**Daphnia magna EOG090X0F26 (MANF/CDNF-like protein)**

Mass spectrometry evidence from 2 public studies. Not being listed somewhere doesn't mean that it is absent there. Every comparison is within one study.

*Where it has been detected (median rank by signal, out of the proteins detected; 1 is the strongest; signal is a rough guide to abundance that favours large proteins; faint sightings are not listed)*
* gut: #420 of 5000 (1 study)
* whole body: #920 of 4400 (1 study)
* whole organism: #1200 of 2300 (1 study)